**A0A131Y6K8, putative secreted cysteine rich protein, partial, Ixodes ricinus**

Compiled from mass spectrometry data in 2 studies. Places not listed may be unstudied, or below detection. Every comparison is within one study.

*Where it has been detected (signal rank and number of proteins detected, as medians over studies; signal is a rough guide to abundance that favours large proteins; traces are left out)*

eggs: #10 of 210 (1 study)

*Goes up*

midgut of adult female Ixodes ricinus ticks | 4 days after detachment vs unfed | quantified only in 4 days after detach (n=3)
midgut of adult female Ixodes ricinus ticks | 6 days after detachment vs unfed | quantified only in 6 days after detach (n=3)
midgut of adult female Ixodes ricinus ticks | 11 days after detachment vs unfed | quantified only in 11 days after detach (n=3)